Title: CHLRE_13g604650v5 Peptidase M24 domain-containing protein, Chlamydomonas reinhardtii

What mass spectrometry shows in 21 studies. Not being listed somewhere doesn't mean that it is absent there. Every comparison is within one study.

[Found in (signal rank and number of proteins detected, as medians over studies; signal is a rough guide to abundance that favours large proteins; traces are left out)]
cultured cells [#150 of 2400 (18 studies, middle half 88 to 180)]

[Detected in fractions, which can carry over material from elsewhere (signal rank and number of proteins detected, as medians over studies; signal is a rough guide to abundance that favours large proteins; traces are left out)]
cultured cells, membranes [#140 of 1800 (1 study)]
cultured cells, thylakoids [#310 of 2200 (1 study)]
cultured cells, extracellular vesicles [#420 of 1400 (1 study)]